# TG 18:2_18:3_18:4

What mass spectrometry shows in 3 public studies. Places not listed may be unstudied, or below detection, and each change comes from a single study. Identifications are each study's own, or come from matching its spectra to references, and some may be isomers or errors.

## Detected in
- blood plasma (Mus musculus) | 1 study
- pancreatic cancer cells (Mus musculus) | 1 study

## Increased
- alpha-eleostearic acid (50 uM, 24 h) vs vehicle, in TIFM plus arginine [mouse pancreatic ductal adenocarcinoma mPDAC1 cells cultured in TIFM supplemented with arginine (1.149 mM)]: 23x (n=3)
- tung oil-BSA vs fatty acid-free BSA, cells in TIFM [mouse mPDAC1 pancreatic cancer cells cultured in TIFM (tumor interstitial fluid medium)]: quantified only in TIFM tung oil (n=3)

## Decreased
- colorectal cancer vs healthy controls [human feces]: 2.8x (n=30)